Peptidylprolyl isomerase (VIT_03s0017g01060), Vitis vinifera

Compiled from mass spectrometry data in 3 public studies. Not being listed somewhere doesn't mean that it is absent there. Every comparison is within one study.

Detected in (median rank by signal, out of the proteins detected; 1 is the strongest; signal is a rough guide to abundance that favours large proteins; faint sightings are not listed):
  leaf petiole (Vitis vinifera with Grapevine red blotch virus); rank 530 of 4000 (1 study)
  leaf petiole; rank 650 of 3900 (1 study)
  berry skin (Vitis vinifera with Vitis labrusca); rank 360 of 820 (1 study)
  berry mesocarp; rank 660 of 1400 (1 study)
  berry skin; rank 650 of 1000 (1 study)
  berry skin (Vitis vinifera with Vitis berlandieri with Vitis riparia); rank 670 of 1000 (1 study)
  leaf; rank 1400 of 2900 (1 study)
  leaf (Vitis vinifera with Grapevine red blotch virus); rank 1700 of 3000 (1 study)

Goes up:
  berry mesocarp of Niagara Rosada grapevine; post-veraison vs pre-veraison: 1.9x (n=3)
  berry mesocarp of Niagara Rosada grapevine; post-veraison vs veraison: 1.8x (n=3)